btb-20 – BTB (Broad/complex/Tramtrack/Bric a brac) domain protein in Caenorhabditis elegans [O45593]

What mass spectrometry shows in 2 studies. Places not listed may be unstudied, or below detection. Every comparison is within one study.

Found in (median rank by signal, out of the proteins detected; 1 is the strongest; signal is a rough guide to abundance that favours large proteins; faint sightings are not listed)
- young adult	#3400 of 5400 (1 study)

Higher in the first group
- whole adult Caenorhabditis elegans worms fed E. coli HT115 | ncl-1 RNAi vs control RNAi at adult day 6 | 2.2x (n=5)

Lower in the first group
- 1-day-old adult Caenorhabditis elegans sek-1 mutant worms | cisplatin (300 ug/ml, 6 h) vs untreated, in sek-1 mutants | 1.5x (n=4)